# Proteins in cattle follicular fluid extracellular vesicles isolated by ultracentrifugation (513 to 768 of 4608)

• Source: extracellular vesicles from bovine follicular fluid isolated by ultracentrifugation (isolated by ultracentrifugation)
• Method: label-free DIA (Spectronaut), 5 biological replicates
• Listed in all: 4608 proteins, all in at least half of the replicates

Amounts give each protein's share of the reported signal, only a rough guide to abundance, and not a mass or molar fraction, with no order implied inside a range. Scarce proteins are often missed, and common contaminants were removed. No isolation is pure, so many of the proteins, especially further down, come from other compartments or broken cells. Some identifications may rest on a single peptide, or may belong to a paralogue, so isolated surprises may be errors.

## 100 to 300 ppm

| Gene name | Accession | Name |
| --- | --- | --- |
| A0A4W2DW57 | A0A4W2DW57 | Ig-like domain-containing protein |
| A0A4W2HDJ8 | A0A4W2HDJ8 | Sushi domain-containing protein |
| A0A4W2HH80 | A0A4W2HH80 | Endonuclease/exonuclease/phosphatase domain-containing protein |
| ACSS3 | A0A4W2FC83 | propionate--CoA ligase |
| ACTR1A | A0A4W2HN43 | Actin related protein 1A |
| ADH5 | A0A4W2GDT3 | S-(hydroxymethyl)glutathione dehydrogenase |
| AKR7A2 | A0A4W2H4Z1 | Aldo-keto reductase family 7 member A2 |
| ALCAM | A0A4W2G4R3 | Activated leukocyte cell adhesion molecule |
| ALDOC | A0A4W2BN23 | Fructose-bisphosphate aldolase |
| AMDHD1 | A0A4W2HWS4 | Sm protein F |
| ANAPC7 | A0A4W2CT20 | Anaphase promoting complex subunit 7 |
| ANXA2 | A0A4W2GEI5 | Annexin |
| ANXA6 | A0A4W2GIZ9 | Annexin |
| AP2A1 | A0A4W2EFU2 | AP-2 complex subunit alpha |
| AP3B1 | A0A4W2HBX8 | AP-3 complex subunit beta |
| ASNA1 | A0A4W2GNU2 | Guided entry of tail-anchored proteins factor 3, ATPase |
| ATP1B1 | A0A4W2CUX2 | Sodium/potassium-transporting ATPase subunit beta |
| BUB3 | A0A4W2GJQ9 | BUB3 mitotic checkpoint protein |
| CD5L | A0A4W2G282 | CD5 molecule like |
| CD63 | A0A4W2HTE7 | Tetraspanin |
| CD82 | A0A4W2G3Y9 | Tetraspanin |
| CD9 | A0A4W2GF04 | Tetraspanin |
| CLTA | A0A4W2EAK8 | Clathrin light chain |
| CLTB | A0A4W2GN17 | Clathrin light chain |
| CSRP1 | A0A4W2HZL3 | Cysteine and glycine rich protein 1 |
| CTSD | A0A4W2GXN2 | Cathepsin D |
| DCTN2 | A0A4W2CQ29 | Dynactin subunit 2 |
| DDX6 | A0A4W2H4K1 | RNA helicase |
| DHX15 | A0A4W2HY18 | RNA helicase |
| DYNC1I2 | A0A4W2GYR7 | Dynein cytoplasmic 1 intermediate chain 2 |
| EFTUD2 | A0A4W2CBY7 | 116 kDa U5 small nuclear ribonucleoprotein component |
| EGFR | A0A4W2G1Z4 | Receptor protein-tyrosine kinase |
| EIF2S1 | A0A4W2F9B8 | Eukaryotic translation initiation factor 2 subunit 1 |
| EIF2S2 | A0A4W2IM22 | Eukaryotic translation initiation factor 2 subunit beta |
| EIF3K | A0A4W2CH74 | Eukaryotic translation initiation factor 3 subunit K |
| EIF3L | A0A4W2IL11 | Eukaryotic translation initiation factor 3 subunit L |
| EIF3M | A0A4W2ECA8 | Eukaryotic translation initiation factor 3 subunit M |
| EIF4A3 | A0A4W2DXW5 | RNA helicase |
| FAM120A | A0A4W2HTH1 | Constitutive coactivator of PPAR-gamma-like protein 1 |
| FARSB | A0A4W2EL50 | Phenylalanine--tRNA ligase beta subunit |
| FBN1 | A0A4W2FV96 | Fibrillin 1 |
| GBA | A0A4W2FMQ4 | Glucosylceramidase |
| GCN1 | A0A4W2H2X0 | GCN1 activator of EIF2AK4 |
| GNG10 | A0A4W2D5U3 | Guanine nucleotide-binding protein subunit gamma |
| GREB1L | A0A4W2FVH1 | GREB1 like retinoic acid receptor coactivator |
| HUWE1 | A0A4W2HQR5 | HECT-type E3 ubiquitin transferase |
| IDH1 | A0A4W2HA65 | Isocitrate dehydrogenase |
| IGFBP3 | A0A4W2I1E8 | Insulin-like growth factor-binding protein 3 |
| IQSEC1 | A0A4W2BRE9 | IQ motif and Sec7 domain ArfGEF 1 |
| ITGAV | A0A4W2FBC2 | Integrin subunit alpha V |
| IVNS1ABP | A0A4W2DYA5 | Influenza virus NS1A binding protein |
| LMAN2 | A0A4W2D603 | Lectin, mannose binding 2 |
| LOC113892247 | A0A4W2C1X7 | Histone H1.0 |
| LOC113894698 | A0A4W2F0R8 | 40S ribosomal protein S27 |
| LOC113895336 | A0A4W2EY86 | Transforming growth factor beta induced |
| LOC113897311 | A0A4W2EMC7 | Ras-related GTP-binding protein |
| LOC113898277 | A0A4W2HDR6 | 40S ribosomal protein S4 |
| LOC113899279 | A0A4W2ENT2 | Beta-2-microglobulin |
| LOXL3 | A0A4W2FKC8 | Lysyl oxidase homolog |
| LTBP1 | A0A4W2IJT6 | Latent transforming growth factor beta binding protein 1 |
| MANBA | A0A4W2GJZ7 | Beta-mannosidase |
| MARS1 | A0A4W2EG85 | Methionine--tRNA ligase, cytoplasmic |
| MBL2 | A0A4W2I9G1 | Mannose binding lectin 2 |
| ME1 | A0A4W2CD38 | Malic enzyme |
| MYH10 | A0A4W2GFG3 | Myosin heavy chain 10 |
| MYO1B | A0A4W2FIF7 | Myosin IB |
| MYOF | A0A4W2IEJ4 | Myoferlin |
| NAP1L1 | A0A4W2DB49 | Nucleosome assembly protein 1 like 1 |
| NEK9 | A0A4W2D687 | NIMA related kinase 9 |
| NME2 | A0A4W2DW55 | Nucleoside diphosphate kinase |
| PA2G4 | A0A4W2FY97 | Proliferation-associated 2G4 |
| PAPPA | A0A4W2HBP5 | Pappalysin 1 |
| PAPSS1 | A0A4W2IC03 | 3'-phosphoadenosine 5'-phosphosulfate synthase 1 |
| PARP1 | A0A4W2IHM5 | Poly [ADP-ribose] polymerase |
| PDCD6IP | A0A4W2BS32 | Programmed cell death 6 interacting protein |
| PDIA6 | A0A4W2CYR2 | Protein disulfide-isomerase A6 |
| PFKL | A0A4W2GCP5 | ATP-dependent 6-phosphofructokinase |
| PGAM1 | A0A4W2ISJ4 | Phosphoglycerate mutase |
| PGLS | A0A4W2FX97 | 6-phosphogluconolactonase |
| PHGDH | A0A4W2GJW5 | D-3-phosphoglycerate dehydrogenase |
| PPP2CA | A0A4W2HJ57 | Serine/threonine-protein phosphatase |
| PRMT1 | A0A4W2IHT0 | Protein arginine methyltransferase 1 |
| PSMA5 | A0A4W2HP47 | Proteasome subunit alpha type |
| PSMB7 | A0A4W2CWR8 | Proteasome subunit beta |
| PSMD1 | A0A4W2FZU3 | 26S proteasome non-ATPase regulatory subunit 1 |
| PSMD7 | A0A4W2GXE5 | Proteasome 26S subunit, non-ATPase 7 |
| PTGR1 | A0A4W2FLR1 | Prostaglandin reductase 1 |
| QARS1 | A0A4W2BV02 | glutamine--tRNA ligase |
| RAP1B | A0A4W2HC21 | small monomeric GTPase |
| RAPGEF6 | A0A4W2GAY8 | Rap guanine nucleotide exchange factor 6 |
| RARS1 | A0A4W2IH31 | Arginine--tRNA ligase, cytoplasmic |
| RBBP7 | A0A4W2IFQ9 | RB binding protein 7, chromatin remodeling factor |
| RDX | A0A4W2BZJ4 | Radixin |
| RNPEP | A0A4W2GA36 | Arginyl aminopeptidase |
| RPL35A | A0A4W2DJ99 | Large ribosomal subunit protein eL33 |
| RPL36A | A0A4W2G4Q9 | Ribosomal protein L36a |
| RPLP1 | A0A4W2DNI3 | Ribosomal protein lateral stalk subunit P1 |
| RPN1 | A0A4W2IMA4 | Dolichyl-diphosphooligosaccharide--protein glycosyltransferase subunit 1 |
| RPS12 | A0A4W2ILN9 | 40S ribosomal protein S12 |
| RPS15A | A0A4W2DR60 | 40S ribosomal protein S15a |
| RPS20 | A0A4W2I9J4 | Small ribosomal subunit protein uS10 |
| RPS23 | A0A4W2DI10 | Small ribosomal subunit protein uS12 |
| RPS27L | A0A4W2GHT5 | 40S ribosomal protein S27 |
| SAR1A | A0A4W2G4Q6 | Secretion associated Ras related GTPase 1A |
| SEC13 | A0A4W2ID83 | SEC13 homolog, nuclear pore and COPII coat complex component |
| SEPTIN7 | A0A4W2FKM5 | Septin |
| SERPINA6 | A0A4W2HYH6 | Serpin family A member 6 |
| SERPINA7 | A0A4W2G597 | Serpin family A member 7 |
| SF3B1 | A0A4W2FDF5 | Splicing factor 3b subunit 1 |
| SMC3 | A0A4W2G075 | Structural maintenance of chromosomes protein |
| SMOC2 | A0A4W2FNS5 | SPARC related modular calcium binding 2 |
| SNRPD1 | A0A4W2C9N4 | Small nuclear ribonucleoprotein Sm D1 |
| SRI | A0A4W2CP00 | Sorcin |
| SRSF10 | A0A4W2D9H4 | Serine and arginine rich splicing factor 10 |
| STBD1 | A0A4W2D820 | Family with sequence similarity 47 member E |
| SYNE2 | A0A4W2FAJ8 | Spectrin repeat containing nuclear envelope protein 2 |
| TALDO1 | A0A4W2ILY2 | Transaldolase |
| TGM2 | A0A4W2HLM2 | Transglutaminase 2 |
| TKT | A0A4W2BJY5 | Transketolase |
| TM9SF3 | A0A4W2IIB5 | Transmembrane 9 superfamily member |
| TOP2B | A0A4W2GYG3 | DNA topoisomerase 2 |
| USO1 | A0A4W2IH03 | General vesicular transport factor p115 |
| VCL | A0A4W2BY01 | Vinculin |
| YWHAG | A0A4W2BPS5 | Tyrosine 3-monooxygenase/tryptophan 5-monooxygenase activation protein gamma |

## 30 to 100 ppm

| Gene | Accession | Protein name |
| --- | --- | --- |
| A0A4W2E383 | A0A4W2E383 | CMP/dCMP-type deaminase domain-containing protein |
| A0A4W2HAZ6 | A0A4W2HAZ6 | Sushi domain-containing protein |
| A4GALT | A0A4W2F7D0 | Alpha 1,4-galactosyltransferase (P blood group) |
| AAK1 | A0A4W2F824 | AP2 associated kinase 1 |
| ABCE1 | A0A4W2FAE5 | ATP binding cassette subfamily E member 1 |
| ACTR3 | A0A4W2FUK4 | Actin related protein 3 |
| ADAMTS7 | A0A4W2FQS4 | ADAM metallopeptidase with thrombospondin type 1 motif 7 |
| AEBP1 | A0A4W2I1A1 | AE binding protein 1 |
| AHNAK | A0A4W2HE25 | AHNAK nucleoprotein |
| AIMP2 | A0A4W2C7I4 | Aminoacyl tRNA synthase complex-interacting multifunctional protein 2 |
| ALDH1A1 | A0A4W2ECC5 | Aldehyde dehydrogenase 1 family member A1 |
| ALDH1L1 | A0A4W2FME8 | 10-formyltetrahydrofolate dehydrogenase |
| ANGPT2 | A0A4W2GA94 | Angiopoietin 2 |
| AP2M1 | A0A4W2ESD2 | AP-2 complex subunit mu |
| AP3D1 | A0A4W2G3D5 | Adaptor related protein complex 3 subunit delta 1 |
| APMAP | A0A4W2FI57 | Adipocyte plasma membrane-associated protein |
| ARG1 | A0A4W2IRD1 | Arginase |
| ARL3 | A0A4W2BZY9 | ADP ribosylation factor like GTPase 3 |
| ATP6V0D1 | A0A4W2CAX3 | V-type proton ATPase subunit |
| ATP6V1A | A0A4W2HTE9 | H(+)-transporting two-sector ATPase |
| ATP6V1B2 | A0A4W2IIU8 | Vacuolar proton pump subunit B |
| BLOC1S4 | A0A4W2HJK6 | Biogenesis of lysosomal organelles complex 1 subunit 4 |
| BLVRB | A0A4W2HWY9 | Biliverdin reductase B |
| C18orf63 | A0A4W2GNX5 | Chromosome 24 C18orf63 homolog |
| C1S | A0A4W2G8R0 | Complement C1s |
| CAPZB | A0A4W2DVQ6 | F-actin-capping protein subunit beta |
| CCAR2 | A0A4W2IBW3 | Cell cycle and apoptosis regulator 2 |
| CCDC3 | A0A4W2HLR9 | Coiled-coil domain containing 3 |
| CDCP1 | A0A4W2GPF4 | CUB domain containing protein 1 |
| CLEC3A | A0A4W2INB8 | C-type lectin domain family 3 member A |
| CLIC1 | A0A4W2DW35 | Chloride intracellular channel protein |
| CLPTM1 | A0A4W2I9V7 | CLPTM1 regulator of GABA type A receptor forward trafficking |
| CNOT1 | A0A4W2G9M9 | CCR4-NOT transcription complex subunit 1 |
| COPE | A0A4W2HLK6 | Coatomer subunit epsilon |
| CPB2 | A0A4W2GLH8 | Carboxypeptidase B2 |
| CSE1L | A0A4W2E9B8 | Exportin-2 |
| CSTF2T | A0A4W2GKJ5 | Cleavage stimulation factor subunit 2 tau variant |
| CUL7 | A0A4W2F9R6 | Cullin 7 |
| DDC | A0A4W2FJ99 | Dopa decarboxylase |
| DDX3X | A0A4W2DL55 | RNA helicase |
| DHX30 | A0A4W2GFK9 | RNA helicase |
| DNM2 | A0A4W2H4L4 | dynamin GTPase |
| DYNLL2 | A0A4W2GYI2 | Dynein light chain |
| ECE1 | A0A4W2H3W6 | Endothelin converting enzyme 1 |
| EIF4A1 | A0A4W2C8Y2 | ATP-dependent RNA helicase |
| EP300 | A0A4W2HAQ8 | histone acetyltransferase |
| FGL1 | A0A4W2FQW8 | Fibrinogen like 1 |
| FUCA1 | A0A4W2F6F3 | Alpha-L-fucosidase |
| GLUL | A0A4W2IKF1 | Glutamine synthetase |
| GNB1 | A0A4W2E813 | G protein subunit beta 1 |
| GPS1 | A0A4W2FZ73 | G protein pathway suppressor 1 |
| HDAC1 | A0A4W2FRQ2 | Histone deacetylase 1 |
| HDLBP | A0A4W2GAP5 | High density lipoprotein binding protein |
| HNRNPA1 | A0A4W2D0H6 | Heterogeneous nuclear ribonucleoprotein A1 |
| IGFBP5 | A0A4W2GUR7 | Insulin-like growth factor-binding protein 5 |
| IGFBP7 | A0A4W2HEI7 | Insulin like growth factor binding protein 7 |
| IGSF8 | A0A4W2DKS4 | Immunoglobulin superfamily member 8 |
| ILF3 | A0A4W2DPJ8 | Interleukin enhancer binding factor 3 |
| INHA | A0A4W2I2T2 | Inhibin alpha chain |
| IPO9 | A0A4W2GBS6 | Importin 9 |
| ISOC1 | A0A4W2D3Q3 | Isochorismatase domain containing 1 |
| KCTD11 | A0A4W2GQ13 | Potassium channel tetramerization domain containing 11 |
| KIF5B | A0A4W2H739 | Kinesin-like protein |
| KRT18 | A0A4W2D3Q5 | Keratin 18 |
| LAP3 | A0A4W2HW44 | Cytosol aminopeptidase |
| LCN2 | A0A4W2HSN3 | Lipocalin 2 |
| LOC113877464 | A0A4W2G5C7 | Galectin |
| LOC113892975 | A0A4W2CX65 | Lysozyme C, tracheal isozyme-like |
| LOC113898181 | A0A4W2CC54 | Nucleophosmin |
| LOC113903214 | A0A4W2CST8 | Guanine nucleotide-binding protein G(s) subunit alpha isoforms short |
| MAGOH | A0A4W2F085 | Mago homolog, exon junction complex subunit |
| MAN2A1 | A0A4W2F7W5 | Alpha-mannosidase |
| MAP1A | A0A4W2I5D2 | Microtubule associated protein 1A |
| MCM2 | A0A4W2HLL3 | DNA replication licensing factor MCM2 |
| MCM3 | A0A4W2GUY7 | DNA replication licensing factor MCM3 |
| NANS | A0A4W2HED8 | N-acetylneuraminate synthase |
| NCL | A0A4W2G0H4 | Nucleolin |
| NEBL | A0A4W2GHX5 | Nebulette |
| NONO | A0A4W2H4K6 | Non-POU domain containing octamer binding |
| NOP56 | A0A4W2G546 | NOP56 ribonucleoprotein |
| NPEPPS | A0A4W2F6U3 | Aminopeptidase puromycin sensitive |
| PAFAH1B1 | A0A4W2FPG4 | Platelet-activating factor acetylhydrolase IB subunit alpha |
| PARK7 | A0A4W2HYH2 | protein deglycase |
| PEPD | A0A4W2IL85 | Peptidase D |
| PGRMC1 | A0A4W2GA68 | Progesterone receptor membrane component 1 |
| PNPLA6 | A0A4W2FBW0 | Patatin like phospholipase domain containing 6 |
| PPP1CA | A0A4W2DRI9 | Serine/threonine-protein phosphatase |
| PPT1 | A0A4W2DDV4 | Palmitoyl-protein thioesterase 1 |
| PRICKLE2 | A0A4W2IPK2 | Proteasome 26S subunit, non-ATPase 6 |
| PSMB9 | A0A4W2FZS3 | Proteasome subunit beta |
| PSMC3 | A0A4W2GET3 | Proteasome 26S subunit, ATPase 3 |
| PYGL | A0A4W2DCQ2 | Alpha-1,4 glucan phosphorylase |
| RAB11B | A0A4W2EP25 | RAB11B, member RAS oncogene family |
| RAB1B | A0A4W2BWD1 | RAB1B, member RAS oncogene family |
| RAB5B | A0A4W2FY71 | RAB5B, member RAS oncogene family |
| RBM39 | A0A4W2DFL1 | RNA binding motif protein 39 |
| RCC1 | A0A4W2FGC7 | Regulator of chromosome condensation 1 |
| RHOA | A0A4W2FLL1 | Ras homolog family member A |
| ROR2 | A0A4W2ESN8 | Receptor tyrosine kinase like orphan receptor 2 |
| RPS10 | A0A4W2HLJ8 | Ribosomal protein S10 |
| RPS15 | A0A4W2EUZ7 | 40S ribosomal protein S15 |
| RPS24 | A0A4W2BTE1 | 40S ribosomal protein S24 |
| RPS28 | A0A4W2D399 | Small ribosomal subunit protein eS28 |
| SCARB2 | A0A4W2DD03 | Nucleoporin 54 |
| SEC23A | A0A4W2E1B5 | Protein transport protein SEC23 |
| SEC23IP | A0A4W2GDU3 | SEC23 interacting protein |
| SEC24C | A0A4W2BY71 | SEC24 homolog C, COPII coat complex component |
| SNRNP70 | A0A4W2IHB4 | U1 small nuclear ribonucleoprotein 70 kDa |
| SNRPE | A0A4W2FT04 | Small nuclear ribonucleoprotein E |
| SNRPG | A0A4W2CYG6 | Small nuclear ribonucleoprotein G |
| SNU13 | A0A4W2DUV4 | Ribonucloprotein |
| SORT1 | A0A4W2D6V0 | Sortilin 1 |
| SSB | A0A4W2EWF6 | Small RNA binding exonuclease protection factor La |
| STC1 | A0A4W2D846 | Stanniocalcin 1 |
| STIP1 | A0A4W2DNY9 | Stress induced phosphoprotein 1 |
| SYPL1 | A0A4W2IL98 | Synaptophysin like 1 |
| TBCD | A0A4W2I0C9 | Tubulin-specific chaperone D |
| TFRC | A0A4W2EQ03 | Transferrin receptor protein 1 |
| THBS3 | A0A4W2FJX0 | Thrombospondin 3 |
| TMED10 | A0A4W2GX17 | Transmembrane p24 trafficking protein 10 |
| TMEM167A | A0A4W2F329 | Protein kish |
| TPI1 | A0A4W2I170 | Triosephosphate isomerase |
| TPM3 | A0A4W2HGD9 | Tropomyosin 3 |
| TPP1 | A0A4W2CLR5 | Tripeptidyl-peptidase 1 |
| TPP2 | A0A4W2IHE6 | Tripeptidyl-peptidase 2 |
| TXNDC5 | A0A4W2IDL4 | Eukaryotic translation elongation factor 1 epsilon 1 |
| UAP1 | A0A4W2DFY7 | UDP-N-acetylglucosamine pyrophosphorylase 1 |
| UBE2D2 | A0A4W2EZ44 | Ubiquitin conjugating enzyme E2 D2 |
| UPF1 | A0A4W2FQ73 | UPF1 RNA helicase and ATPase |
| VAT1 | A0A4W2IKJ9 | Vesicle amine transport 1 |
| VPS35 | A0A4W2EHN2 | Vacuolar protein sorting-associated protein 35 |
| WDR45 | A0A4W2FG42 | PRA1 family protein |